# M0R7E6 (Uncharacterized protein), Rattus norvegicus

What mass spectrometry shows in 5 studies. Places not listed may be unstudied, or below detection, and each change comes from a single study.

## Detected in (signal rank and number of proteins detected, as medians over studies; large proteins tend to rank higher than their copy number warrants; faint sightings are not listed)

  thymus | #750 of 3800 (1 study)
  heart primordium | #1300 of 7200 (1 study)
  primitive heart tube | #1600 of 7100 (1 study)
  spermatids | #1300 of 4200 (1 study)
  neurointermediate lobe of pituitary | #1900 of 7800 (1 study)
  spermatocytes | #1500 of 4300 (1 study)
  Sertoli cells | #1900 of 4400 (1 study)
  heart | #3700 of 6700 (1 study)